**tmem182a, Transmembrane protein 182 in Danio rerio**

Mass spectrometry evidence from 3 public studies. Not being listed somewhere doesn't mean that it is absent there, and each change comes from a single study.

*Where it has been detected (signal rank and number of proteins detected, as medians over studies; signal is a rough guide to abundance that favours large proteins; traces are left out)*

gastrointestinal tract: rank 1000 of 1700 (1 study)
larva: rank 3500 of 6000 (1 study)
larval trunk: rank 3800 of 5700 (1 study)